# Gallus gallus XP_421624.1 (eukaryotic translation initiation factor 3 subunit F)

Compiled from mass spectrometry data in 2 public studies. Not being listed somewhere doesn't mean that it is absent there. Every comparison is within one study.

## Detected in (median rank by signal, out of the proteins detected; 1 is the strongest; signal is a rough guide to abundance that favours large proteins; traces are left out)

* egg tooth	no. 230 of 1400 (1 study)
* upper beak epithelium	no. 250 of 1500 (1 study)
* DF-1 cells	no. 370 of 2800 (1 study)
* DF-1 cells (Gallus gallus with Infectious bursal disease virus)	no. 430 of 2900 (1 study)